## Testis-specific serine kinase substrate (TSKS) in Homo sapiens

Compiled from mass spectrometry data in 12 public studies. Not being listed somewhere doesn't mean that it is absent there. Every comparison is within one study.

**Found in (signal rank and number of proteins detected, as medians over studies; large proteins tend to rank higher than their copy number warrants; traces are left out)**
sperm  no. 800 of 4000 (7 studies, 360 to 1700)
testis  no. 1300 of 3900 (2 studies, 620 to 1900)
cortical organoids  no. 2300 of 4900 (1 study)

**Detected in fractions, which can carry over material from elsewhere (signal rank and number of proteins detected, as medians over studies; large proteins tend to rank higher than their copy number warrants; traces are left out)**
ASC52telo cells, extracellular vesicles  no. 900 of 3700 (1 study)

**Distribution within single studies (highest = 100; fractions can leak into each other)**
A375 cells 100, SK-MEL-1 cells 99, G-361 cells 64, RPMI-7951 cells 56, down to SK-MEL-3 cells 41

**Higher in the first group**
Sertoli cell only syndrome vs obstructive azoospermia with normal spermatogenesis, in formalin-fixed paraffin-embedded testis biopsies from men with azoospermia: 2.5× (n=9)